== Sm domain-containing protein (NCU02508) in Neurospora crassa ==

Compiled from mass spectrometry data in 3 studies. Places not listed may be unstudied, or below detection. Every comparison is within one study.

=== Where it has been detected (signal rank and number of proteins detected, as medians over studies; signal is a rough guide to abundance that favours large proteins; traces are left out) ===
* conidia	#1100 of 3600 (1 study)
* cultured cells	#1300 of 3200 (2 studies, 1100 to 1400)
* mycelium	#1500 of 3600 (1 study)